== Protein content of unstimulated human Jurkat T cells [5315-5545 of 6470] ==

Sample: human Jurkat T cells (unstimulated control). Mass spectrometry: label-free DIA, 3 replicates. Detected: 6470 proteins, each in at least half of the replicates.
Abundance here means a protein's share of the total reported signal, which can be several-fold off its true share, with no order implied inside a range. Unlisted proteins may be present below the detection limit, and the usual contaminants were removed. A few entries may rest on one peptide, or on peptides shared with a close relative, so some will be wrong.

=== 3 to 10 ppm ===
Symbol	Accession	Name
AAR2	Q9Y312	Protein AAR2 homolog
ABCG5	Q9H222	ATP-binding cassette sub-family G member 5
ACAD10	Q6JQN1	Acyl-CoA dehydrogenase family member 10
ADAT3	Q96EY9	Probable inactive tRNA-specific adenosine deaminase-like protein 3
AGAP3	Q96P47	Arf-GAP with GTPase, ANK repeat and PH domain-containing protein 3
AGPAT5	Q9NUQ2	1-acyl-sn-glycerol-3-phosphate acyltransferase epsilon
AKAP10	O43572	A-kinase anchor protein 10, mitochondrial
ALG11	Q2TAA5	GDP-Man:Man(3)GlcNAc(2)-PP-Dol alpha-1,2-mannosyltransferase
ALG2	Q9H553	Alpha-1,3/1,6-mannosyltransferase ALG2
ALKBH2	Q6NS38	DNA oxidative demethylase ALKBH2
ANKRD36	A6QL64	Ankyrin repeat domain-containing protein 36A
AP4E1	Q9UPM8	AP-4 complex subunit epsilon-1
APOBEC3D	Q96AK3	DNA dC->dU-editing enzyme APOBEC-3D
ARAP1	Q96P48	Arf-GAP with Rho-GAP domain, ANK repeat and PH domain-containing protein 1
ARHGAP26	Q9UNA1	Rho GTPase-activating protein 26
ARHGAP35	Q9NRY4	Rho GTPase-activating protein 35
ARPP21	Q9UBL0	cAMP-regulated phosphoprotein 21
ATG9A	Q7Z3C6	Autophagy-related protein 9A
BAG4	O95429	BAG family molecular chaperone regulator 4
BAZ2A	Q9UIF9	Bromodomain adjacent to zinc finger domain protein 2A
BCAP29	Q9UHQ4	B-cell receptor-associated protein 29
BEND3	Q5T5X7	BEN domain-containing protein 3
BRCA1	P38398	Breast cancer type 1 susceptibility protein
BRD3	Q15059	Bromodomain-containing protein 3
BTBD2	Q9BX70	BTB/POZ domain-containing protein 2
C19orf12	Q9NSK7	Protein C19orf12
C1orf198	Q9H425	Uncharacterized protein C1orf198
C1R	P00736	Complement C1r subcomponent
C2orf76	Q3KRA6	UPF0538 protein C2orf76
CACUL1	Q86Y37	CDK2-associated and cullin domain-containing protein 1
CALY	Q9NYX4	Neuron-specific vesicular protein calcyon
CAMK2D	Q13557	Calcium/calmodulin-dependent protein kinase type II subunit delta
CASTOR2	A6NHX0	Cytosolic arginine sensor for mTORC1 subunit 2
CBX2	Q14781	Chromobox protein homolog 2
CCDC71L	Q8N9Z2	Coiled-coil domain-containing protein 71L
CCDC88C	Q9P219	Protein Daple
CCNDBP1	O95273	Cyclin-D1-binding protein 1
CD1C	P29017	T-cell surface glycoprotein CD1c
CD79A	P11912	B-cell antigen receptor complex-associated protein alpha chain
CDK17	Q00537	Cyclin-dependent kinase 17
CENPP	Q6IPU0	Centromere protein P
CEP152	O94986	Centrosomal protein of 152 kDa
CISD3	P0C7P0	CDGSH iron-sulfur domain-containing protein 3, mitochondrial
CLGN	O14967	Calmegin
CLN5	O75503	Bis(monoacylglycero)phosphate synthase CLN5
CMC1	Q7Z7K0	COX assembly mitochondrial protein homolog
COG2	Q14746	Conserved oligomeric Golgi complex subunit 2
COQ9	O75208	Ubiquinone biosynthesis protein COQ9, mitochondrial
COX15	Q7KZN9	Heme A synthase COX15
COX20	Q5RI15	Cytochrome c oxidase assembly protein COX20, mitochondrial
CROCC	Q5TZA2	Rootletin
CRYL1	Q9Y2S2	Lambda-crystallin homolog
CSNK1G1	Q9HCP0	Casein kinase I isoform gamma-1
CTIF	O43310	CBP80/20-dependent translation initiation factor
DCAF10	Q5QP82	DDB1- and CUL4-associated factor 10
DCHS1/CELSR3	Q96JQ0	Protocadherin-16
DCP2	Q8IU60	m7GpppN-mRNA hydrolase
DENND6A	Q8IWF6	Protein DENND6A
DGLUCY	Q7Z3D6	D-glutamate cyclase, mitochondrial
DIAPH2	O60879	Protein diaphanous homolog 2
DMAC2L	Q99766	ATP synthase subunit s, mitochondrial
DNAJB2	P25686	DnaJ homolog subfamily B member 2
DPH1	Q9BZG8	2-(3-amino-3-carboxypropyl)histidine synthase subunit 1
DPH2	Q9BQC3	2-(3-amino-3-carboxypropyl)histidine synthase subunit 2
EAF1	Q96JC9	ELL-associated factor 1
EHMT1	Q9H9B1	Histone-lysine N-methyltransferase EHMT1
ELF2	Q15723	ETS-related transcription factor Elf-2
ELOVL4	Q9GZR5	Very long chain fatty acid elongase 4
FAM20B	O75063	Glycosaminoglycan xylosylkinase
FIGNL1	Q6PIW4	Fidgetin-like protein 1
FNBP1L	Q5T0N5	Formin-binding protein 1-like
FOXO3B	A0A2Z4LIS9	Forkhead box protein O3B
FYTTD1	Q96QD9	UAP56-interacting factor
GALK2	Q01415	N-acetylgalactosamine kinase
GFER	P55789	FAD-linked sulfhydryl oxidase ALR
GPATCH11	Q8N954	G patch domain-containing protein 11
GPN3	Q9UHW5	GPN-loop GTPase 3
GSTCD	Q8NEC7	Glutathione S-transferase C-terminal domain-containing protein
GTSF1	Q8WW33	Gametocyte-specific factor 1
H1-2	P16403	Histone H1.2
HACL1	Q9UJ83	2-hydroxyacyl-CoA lyase 1
HEATR6	Q6AI08	HEAT repeat-containing protein 6
HELZ	P42694	Probable helicase with zinc finger domain
IDH3G	P51553	Isocitrate dehydrogenase [NAD] subunit gamma, mitochondrial
IL1RAP	Q9NPH3	Interleukin-1 receptor accessory protein
INA	Q16352	Alpha-internexin
INF2	Q27J81	Inverted formin-2
IPO13	O94829	Importin-13
IQSEC1	Q6DN90	IQ motif and SEC7 domain-containing protein 1
IRS2	Q9Y4H2	Insulin receptor substrate 2
ISG20L2	Q9H9L3	Interferon-stimulated 20 kDa exonuclease-like 2
ITPR1	Q14643	Inositol 1,4,5-trisphosphate-gated calcium channel ITPR1
ITPRIP	Q8IWB1	Inositol 1,4,5-trisphosphate receptor-interacting protein
ITSN2	Q9NZM3	Intersectin-2
JADE1	Q6IE81	Protein Jade-1
JADE3	Q92613	Protein Jade-3
JAKMIP2/JAKMIP1	Q96AA8	Janus kinase and microtubule-interacting protein 2
KAT6A	Q92794	Histone acetyltransferase KAT6A
KBTBD7	Q8WVZ9	Kelch repeat and BTB domain-containing protein 7
KDM8	Q8N371	Bifunctional peptidase and arginyl-hydroxylase JMJD5
KIF3B	O15066	Kinesin-like protein KIF3B
LACTB2	Q53H82	Endoribonuclease LACTB2
LAT	O43561	Linker for activation of T-cells family member 1
LIN54	Q6MZP7	Protein lin-54 homolog
LRCH3	Q96II8	DISP complex protein LRCH3
LRRC8A	Q8IWT6	Volume-regulated anion channel subunit LRRC8A
MADD	Q8WXG6	MAP kinase-activating death domain protein
MAGEA9	P43362	Melanoma-associated antigen 9
MAGED4	Q96JG8	Melanoma-associated antigen D4
MCM3AP	O60318	Germinal-center associated nuclear protein
MED13	Q9UHV7	Mediator of RNA polymerase II transcription subunit 13
MED26	O95402	Mediator of RNA polymerase II transcription subunit 26
MGA	Q8IWI9	MAX gene-associated protein
MIB1	Q86YT6	E3 ubiquitin-protein ligase MIB1
MICALL1	Q8N3F8	MICAL-like protein 1
MIF4GD	A9UHW6	MIF4G domain-containing protein
MINPP1	Q9UNW1	Multiple inositol polyphosphate phosphatase 1
MPV17L2	Q567V2	Mpv17-like protein 2
MRPL4	Q9BYD3	Large ribosomal subunit protein uL4m
MRPS10	P82664	Small ribosomal subunit protein uS10m
MTMR12	Q9C0I1	Myotubularin-related protein 12
NARF	Q9UHQ1	Nuclear prelamin A recognition factor
NAXD	Q8IW45	ATP-dependent (S)-NAD(P)H-hydrate dehydratase
NCOA3	Q9Y6Q9	Nuclear receptor coactivator 3
NCOA6	Q14686	Nuclear receptor coactivator 6
NDUFA11	Q86Y39	NADH dehydrogenase [ubiquinone] 1 alpha subcomplex subunit 11
NEU1	Q99519	Sialidase-1
NEURL4	Q96JN8	Neuralized-like protein 4
NFATC2IP	Q8NCF5	NFATC2-interacting protein
NFIL3	Q16649	Nuclear factor interleukin-3-regulated protein
NFRKB	Q6P4R8	Nuclear factor related to kappa-B-binding protein
NIN/RRBP1	Q8N4C6	Ninein
NKAPD1	Q6ZUT1	Uncharacterized protein NKAPD1
NPAT	Q14207	Protein NPAT
PCNT	O95613	Pericentrin
PHC3	Q8NDX5	Polyhomeotic-like protein 3
PHF12	Q96QT6	PHD finger protein 12
PIAS4	Q8N2W9	E3 SUMO-protein ligase PIAS4
PIEZO1	Q92508	Piezo-type mechanosensitive ion channel component 1
PIGS	Q96S52	GPI-anchor transamidase component PIGS
PLOD3	O60568	Multifunctional procollagen lysine hydroxylase and glycosyltransferase LH3
POLR1H	Q9P1U0	DNA-directed RNA polymerase I subunit RPA12
POTEE	Q6S8J3	POTE ankyrin domain family member E
PPCDC	Q96CD2	Phosphopantothenoylcysteine decarboxylase
PPP1R21	Q6ZMI0	Protein phosphatase 1 regulatory subunit 21
PRAMEF17	Q5VTA0	PRAME family member 17
PRDM10	Q9NQV6	PR domain zinc finger protein 10
PRKAB1	Q9Y478	5'-AMP-activated protein kinase subunit beta-1
PTCD2	Q8WV60	Pentatricopeptide repeat-containing protein 2, mitochondrial
PTK2B	Q14289	Protein-tyrosine kinase 2-beta
RAB4B	P61018	Ras-related protein Rab-4B
RADX	Q6NSI4	RPA-related protein RADX
RAI1	Q7Z5J4	Retinoic acid-induced protein 1
RAP1GAP	P47736	Rap1 GTPase-activating protein 1
RASGRP2	Q7LDG7	RAS guanyl-releasing protein 2
RCHY1	Q96PM5	RING finger and CHY zinc finger domain-containing protein 1
RHOF	Q9HBH0	Rho-related GTP-binding protein RhoF
RILPL2	Q969X0	RILP-like protein 2
RIMS3	Q9UJD0	Regulating synaptic membrane exocytosis protein 3
RIOK3	O14730	Serine/threonine-protein kinase RIO3
RNF123	Q5XPI4	E3 ubiquitin-protein ligase RNF123
RNF25	Q96BH1	E3 ubiquitin-protein ligase RNF25
RPGR	Q92834	X-linked retinitis pigmentosa GTPase regulator
RPP21	Q9H633	Ribonuclease P protein subunit p21
RWDD1	Q9H446	RWD domain-containing protein 1
SCRN3	Q0VDG4	Secernin-3
SEMA3A	Q14563	Semaphorin-3A
SFXN4	Q6P4A7	Sideroflexin-4
SGO1	Q5FBB7	Shugoshin 1
SHOC2	Q9UQ13	Leucine-rich repeat protein SHOC-2
SLC11A2	P49281	Natural resistance-associated macrophage protein 2
SLC15A4	Q8N697	Solute carrier family 15 member 4
SLC16A3	O15427	Monocarboxylate transporter 4
SLC25A25	Q6KCM7	Mitochondrial adenyl nucleotide antiporter SLC25A25
SLC35E1	Q96K37	Solute carrier family 35 member E1
SLC38A5	Q8WUX1	Sodium-coupled neutral amino acid transporter 5
SLIT1	O75093	Slit homolog 1 protein
SMAD5	Q99717	Mothers against decapentaplegic homolog 5
SMAP1	Q8IYB5	Stromal membrane-associated protein 1
SMG5	Q9UPR3	Nonsense-mediated mRNA decay factor SMG5
SMG7	Q92540	Nonsense-mediated mRNA decay factor SMG7
SMG9	Q9H0W8	Nonsense-mediated mRNA decay factor SMG9
SMYD4	Q8IYR2	Protein-lysine N-methyltransferase SMYD4
SNX4	O95219	Sorting nexin-4
SRXN1	Q9BYN0	Sulfiredoxin-1
STAT2	P52630	Signal transducer and activator of transcription 2
STK35	Q8TDR2	Serine/threonine-protein kinase 35
SUV39H1	O43463	Histone-lysine N-methyltransferase SUV39H1
SYNGR1	O43759	Synaptogyrin-1
TAF2	Q6P1X5	Transcription initiation factor TFIID subunit 2
TAF4	O00268	Transcription initiation factor TFIID subunit 4
TANGO6	Q9C0B7	Transport and Golgi organization protein 6 homolog
TANK	Q92844	TRAF family member-associated NF-kappa-B activator
TDG	Q13569	G/T mismatch-specific thymine DNA glycosylase
TERF1	P54274	Telomeric repeat-binding factor 1
TGFB1	P01137	Transforming growth factor beta-1 proprotein
TGOLN2	O43493	Trans-Golgi network integral membrane protein 2
TJP2	Q9UDY2	Tight junction protein 2
TMEM131	Q92545	Transmembrane protein 131
TMEM237	Q96Q45	Transmembrane protein 237
TMEM38B	Q9NVV0	Trimeric intracellular cation channel type B
TRAF5	O00463	TNF receptor-associated factor 5
TRAPPC8	Q9Y2L5	Trafficking protein particle complex subunit 8
TRAT1	Q6PIZ9	T-cell receptor-associated transmembrane adapter 1
TRIM5	Q9C035	Tripartite motif-containing protein 5
TRMU	O75648	Mitochondrial tRNA-specific 2-thiouridylase 1
TSC22D1/TSC22D4	Q15714	TSC22 domain family protein 1
TSPAN14	Q8NG11	Tetraspanin-14
UAP1L1	Q3KQV9	UDP-N-acetylhexosamine pyrophosphorylase-like protein 1
URGCP	Q8TCY9	Up-regulator of cell proliferation
USP32	Q8NFA0	Ubiquitin carboxyl-terminal hydrolase 32
USP42	Q9H9J4	Ubiquitin carboxyl-terminal hydrolase 42
VANGL1	Q8TAA9	Vang-like protein 1
VEZT	Q9HBM0	Vezatin
VHL	P40337	von Hippel-Lindau disease tumor suppressor
VMP1	Q96GC9	Vacuole membrane protein 1
WDR45	Q9Y484	WD repeat domain phosphoinositide-interacting protein 4
WNK4/WNK1	Q96J92	Serine/threonine-protein kinase WNK4
WRAP53	Q9BUR4	Telomerase Cajal body protein 1
XPO4	Q9C0E2	Exportin-4
ZBED3	Q96IU2	Zinc finger BED domain-containing protein 3
ZCCHC9	Q8N567	Zinc finger CCHC domain-containing protein 9
ZKSCAN8	Q15776	Zinc finger protein with KRAB and SCAN domains 8
ZMYND11	Q15326	Zinc finger MYND domain-containing protein 11
ZNF131	P52739	Zinc finger protein 131
ZNF318	Q5VUA4	Zinc finger protein 318
ZNF407	Q9C0G0	Zinc finger protein 407
ZNF48	Q96MX3	Zinc finger protein 48
ZNF511	Q8NB15	Zinc finger protein 511
ZNF800	Q2TB10	Zinc finger protein 800
ZNG1A	Q9BRT8	Zinc-regulated GTPase metalloprotein activator 1A